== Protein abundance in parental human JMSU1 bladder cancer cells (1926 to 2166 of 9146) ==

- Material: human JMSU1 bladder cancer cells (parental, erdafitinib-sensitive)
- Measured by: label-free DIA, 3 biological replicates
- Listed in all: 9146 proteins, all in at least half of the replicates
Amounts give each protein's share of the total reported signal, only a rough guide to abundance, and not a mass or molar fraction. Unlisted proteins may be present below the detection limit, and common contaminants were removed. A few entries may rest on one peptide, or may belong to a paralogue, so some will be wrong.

- VIRMA: 0.013%
- DAG1: 0.013%
- CRYBG1: 0.013%
- DHCR24: 0.013%
- ZNF106: 0.013%
- ARF6: 0.013%
- MTX3: 0.013%
- DDX60: 0.013%
- UTP20: 0.013%
- CSPP1: 0.013%
- ZZEF1: 0.013%
- ARHGAP26: 0.013%
- TBC1D23: 0.013%
- ZNHIT6: 0.013%
- FDXR: 0.013%
- NAXE: 0.013%
- ZNF691: 0.013%
- LONP1: 0.013%
- APIP: 0.013%
- DHRS4: 0.013%
- USP39: 0.013%
- COTL1: 0.013%
- SEPTIN7: 0.013%
- MTHFSD: 0.013%
- ATP6V1B2: 0.013%
- EIF2S3: 0.013%
- ASB1: 0.013%
- BRCA1: 0.013%
- PTPRJ: 0.013%
- SDAD1: 0.013%
- RBM14: 0.013%
- GGA2: 0.013%
- PSMD6: 0.013%
- ACSL1: 0.013%
- FZR1: 0.013%
- INO80: 0.013%
- HAGH: 0.013%
- ELP3: 0.013%
- UPP1: 0.013%
- EPHB4: 0.013%
- RBM5: 0.013%
- COPB1: 0.013%
- MAD1L1: 0.013%
- ESF1: 0.013%
- SLFN13: 0.013%
- FMNL1: 0.013%
- PPP6R2: 0.013%
- SH2D4A: 0.013%
- QDPR: 0.013%
- DPH5: 0.013%
- CRYBG3: 0.013%
- CLTA: 0.013%
- CLINT1: 0.013%
- COPS5: 0.013%
- HSPA1A/HSPA1B: 0.013%
- CCDC85C: 0.013%
- UBE2I: 0.013%
- CD2AP: 0.013%
- BASP1: 0.013%
- ZBTB3: 0.013%
- RPS19BP1: 0.013%
- GPR107: 0.013%
- AIMP2: 0.013%
- TK1: 0.013%
- CAMK2G: 0.013%
- RPS17: 0.013%
- OXCT1: 0.013%
- TRIM4: 0.013%
- PTPRM: 0.013%
- MAGEA1: 0.013%
- PMPCA: 0.013%
- PTPN23: 0.013%
- FOXO3: 0.013%
- IWS1: 0.013%
- RBBP8: 0.013%
- STK24: 0.013%
- MOB4: 0.013%
- ZNF217: 0.013%
- XPO7: 0.013%
- CDC42BPA: 0.013%
- SPG11: 0.013%
- SEPTIN9: 0.013%
- ZNF326: 0.013%
- HADH: 0.013%
- TAF8: 0.013%
- PAXIP1: 0.013%
- CSTB: 0.013%
- TALDO1: 0.013%
- ANKRD12: 0.013%
- CHCHD3: 0.013%
- MTDH: 0.013%
- RNF220: 0.013%
- POC5: 0.013%
- PIK3C3: 0.013%
- TRMT5: 0.013%
- HSD17B4: 0.013%
- CMTR1: 0.013%
- RAB1A: 0.013%
- GARS1: 0.013%
- SCRN3: 0.013%
- RAB10: 0.013%
- PRKD1: 0.013%
- AIMP1: 0.013%
- ARL6IP1: 0.013%
- ARFGEF2: 0.013%
- ANKRD52: 0.013%
- SPC24: 0.013%
- PINX1: 0.013%
- EHD1: 0.013%
- DDX3X: 0.013%
- KIF11: 0.013%
- SRPRB: 0.013%
- EHBP1: 0.013%
- RALB: 0.013%
- DNAJC19: 0.013%
- MED4: 0.013%
- STK4: 0.013%
- ANXA3: 0.013%
- SV2A: 0.013%
- GRHPR: 0.013%
- MRE11: 0.013%
- KIAA1328: 0.013%
- KIF2C: 0.013%
- THOC1: 0.013%
- PLXNB2: 0.013%
- ADA: 0.013%
- CTSD: 0.013%
- TRIM32: 0.013%
- SCRIB: 0.013%
- SRP9: 0.013%
- SLC1A5: 0.013%
- NHERF2: 0.013%
- MARCHF5: 0.013%
- PCBD1: 0.013%
- PEA15: 0.013%
- TARBP1: 0.013%
- REEP4: 0.013%
- DCTPP1: 0.013%
- PEAK1: 0.013%
- TRIM28: 0.013%
- SLC18B1: 0.013%
- KNL1: 0.013%
- HEBP1: 0.013%
- MRPL45: 0.013%
- SLC26A11: 0.013%
- MPZL1: 0.013%
- PNP: 0.013%
- SEC31A: 0.013%
- SP100: 0.013%
- OXTR: 0.013%
- USP11: 0.013%
- SLC3A2: 0.013%
- FIZ1: 0.013%
- SDHD: 0.013%
- CCDC88A: 0.013%
- RPUSD3: 0.012%
- FADS1: 0.012%
- ABCF1: 0.012%
- DHX16: 0.012%
- UTP15: 0.012%
- STXBP6: 0.012%
- FTL: 0.012%
- YAP1: 0.012%
- PSMD9: 0.012%
- L1CAM: 0.012%
- QSOX2: 0.012%
- RAI14: 0.012%
- BZW1: 0.012%
- SLC25A19: 0.012%
- RABEP1: 0.012%
- GTPBP8: 0.012%
- NIBAN2: 0.012%
- NUP88: 0.012%
- KIF3A: 0.012%
- PLEK2: 0.012%
- PABPC1: 0.012%
- PLCD3: 0.012%
- DXO: 0.012%
- GSTM4: 0.012%
- CHID1: 0.012%
- GSE1: 0.012%
- CORO7: 0.012%
- MTA1: 0.012%
- ATP2B4: 0.012%
- ALYREF: 0.012%
- CTTNBP2NL: 0.012%
- TRIM14: 0.012%
- AVEN: 0.012%
- CKAP5: 0.012%
- ETV6: 0.012%
- CNOT1: 0.012%
- SART1: 0.012%
- TAF6L: 0.012%
- COX7C: 0.012%
- THOC5: 0.012%
- HPSE: 0.012%
- C2orf49: 0.012%
- PPP1CB: 0.012%
- ATAD3B: 0.012%
- NKRF: 0.012%
- ARID2: 0.012%
- VANGL1: 0.012%
- DNAJC3: 0.012%
- SORD: 0.012%
- ADD3: 0.012%
- SUGP1: 0.012%
- DCTN2: 0.012%
- BUB3: 0.012%
- EDC4: 0.012%
- EPHX1: 0.012%
- GSS: 0.012%
- MLF2: 0.012%
- MRPL2: 0.012%
- WNK1: 0.012%
- PAXBP1: 0.012%
- BAG2: 0.012%
- POTEF: 0.012%
- CPT1A: 0.012%
- SPATS2L: 0.012%
- TTI2: 0.012%
- GNAQ: 0.012%
- CHMP4C: 0.012%
- PLBD1: 0.012%
- ARPIN: 0.012%
- PICALM: 0.012%
- SECISBP2: 0.012%
- AASDHPPT: 0.012%
- PGM2L1: 0.012%
- DNAJB6: 0.012%
- RUSF1: 0.012%
- OXSR1: 0.012%
- NELFB: 0.012%
- BCL2L13: 0.012%
- DYNC2H1: 0.012%
- SUMO1: 0.012%
- SDC4: 0.012%
- MYO1E: 0.012%
- PGM2: 0.012%
- NMI: 0.012%
- CD46: 0.012%
- RHOB: 0.012%